# ygaM, Uncharacterized protein YgaM in Escherichia coli

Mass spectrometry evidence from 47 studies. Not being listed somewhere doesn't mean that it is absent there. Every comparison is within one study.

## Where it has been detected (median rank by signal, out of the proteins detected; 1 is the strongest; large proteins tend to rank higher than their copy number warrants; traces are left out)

- cultured cells (Escherichia coli with Escherichia phage hildybeyeler) | no. 250 of 2400 (1 study)
- biofilm | no. 320 of 2100 (2 studies, 210 to 430)
- cultured cells | no. 680 of 1900 (34 studies, middle half 510 to 880)
- adhered cells | no. 660 of 1000 (1 study)
- cultured cells (Escherichia coli with Escherichia virus T7) | no. 1600 of 2700 (1 study)

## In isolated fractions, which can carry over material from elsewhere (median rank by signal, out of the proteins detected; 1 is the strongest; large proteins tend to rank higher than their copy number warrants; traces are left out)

- cultured cells, Tris/Triton X-100-soluble fraction | no. 69 of 820 (1 study)
- cultured cells, membranes | no. 87 of 1300 (1 study)
- cultured cells, soluble high molecular weight fraction | no. 210 of 1800 (1 study)
- cultured cells, Tris/SDS-soluble fraction | no. 150 of 650 (1 study)
- cultured cells, insoluble fraction | no. 300 of 2000 (2 studies, 130 to 480)
- cultured cells, membrane vesicles, gradient fraction 4 | no. 440 of 2000 (1 study)

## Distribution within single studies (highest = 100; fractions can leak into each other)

- fractions of cultured cells: membrane vesicles, gradient fraction 4 100, membrane vesicles, gradient fraction 3 67, membrane vesicles, gradient fraction 5 61, membrane vesicles, gradient fraction 2 46, down to membrane vesicles 13
- fractions of cultured cells: Tris/Triton X-100-soluble fraction 100, Tris/SDS-soluble fraction 41

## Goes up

- editing-deficient IleRS vs wild-type IleRS, both with clpB deletion and norvaline added [Escherichia coli K-12 cells]: 1.6-fold (n=4)
- nanopillar surface NW-850-5 vs smooth titanium control surface [Escherichia coli K12 cells recovered from titanium discs after 24 h]: 1.7-fold (n=3)
- fur deletion vs wild type, anaerobic growth [uropathogenic Escherichia coli CFT073 cells grown in MOPS glucose minimal medium]: 1.9-fold (n=3)
- early stationary phase vs exponential phase [Escherichia coli K-12 DH5α cells grown in M9LB medium]: 2-fold (n=3)
- early stationary phase vs exponential phase [OOPS interphase (protein-RNA adducts) from UV-cross-linked Escherichia coli K-12 DH5α cells grown in M9LB medium]: 1.5-fold (n=3)
- tolC ybjP double deletion vs wild type, stationary phase [Escherichia coli BW25113 cells grown in Mueller Hinton broth, stationary phase]: 2-fold (n=3)

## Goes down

- dnaKJ deletion vs wild type [Escherichia coli MG1655 cells grown in LB]: 5.5-fold (n=2)
- dnaKJ and lon deletion vs wild type [Escherichia coli MG1655 cells grown in LB]: 6.1-fold (n=2)
- 90 min outgrowth vs stationary phase (0 min) [Escherichia coli K-12 cells growing in LB]: 8.4-fold (n=2)
- hfq deletion vs wild type [Escherichia coli K-12 MG1655 cells grown in Gutnick minimal medium and nitrogen-starved for 24 h]: 4.3-fold (n=3)
- tusA deletion vs wild type [Escherichia coli BW25113 cells grown anaerobically in LB with nitrate]: 2.6-fold (n=3)
- mnmA deletion vs wild type [Escherichia coli BW25113 cells grown anaerobically in LB with nitrate]: 2.2-fold (n=3)
- evolved K4Me2 vs K4e parental strain, during mevalonate production [engineered formatotrophic Escherichia coli K4 strains carrying the mevalonate pathway plasmid]: 11-fold (n=4)
- evolved K4Me1 vs K4e parental strain [engineered formatotrophic Escherichia coli K4 strains]: 3.4-fold (n=3)
- evolved K4Me2 vs K4e parental strain [engineered formatotrophic Escherichia coli K4 strains]: 2.2-fold (n=3)

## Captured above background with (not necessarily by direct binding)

- probe A-PM-P2 50 µM vs DMSO [probe-labelled Escherichia coli K-12 cells, avidin pull-down]: 2.3-fold (n=4)
- PL6 probe enrichment vs DMSO [probe-labelled proteins enriched from live Escherichia coli K12 ΔpdxJ cells]: 3-fold (n=3)
- Resc4 pull-down vs column without bait [soluble lysate of Escherichia coli on Ni-NTA columns]: 9.5-fold (n=2)

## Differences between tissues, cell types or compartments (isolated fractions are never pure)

- Tris/Triton X-100-soluble fraction vs Tris-soluble fraction [Escherichia coli K-12 MG1655 cells grown in LB to early stationary phase]: quantified only in Triton-soluble (n=3)
- Tris/SDS-soluble fraction vs Tris-soluble fraction [Escherichia coli K-12 MG1655 cells grown in LB to early stationary phase]: quantified only in SDS-soluble (n=3)